# GUSB, Beta-glucuronidase in Felis catus

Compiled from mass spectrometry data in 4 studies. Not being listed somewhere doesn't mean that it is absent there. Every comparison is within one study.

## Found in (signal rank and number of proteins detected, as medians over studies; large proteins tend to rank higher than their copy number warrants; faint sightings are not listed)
* oocytes  no. 420 of 3200 (1 study)
* urine  no. 110 of 200 (1 study)
* renal medulla  no. 820 of 2400 (1 study)
* renal cortex  no. 1100 of 2600 (1 study)
* connective tissue  no. 960 of 1800 (1 study)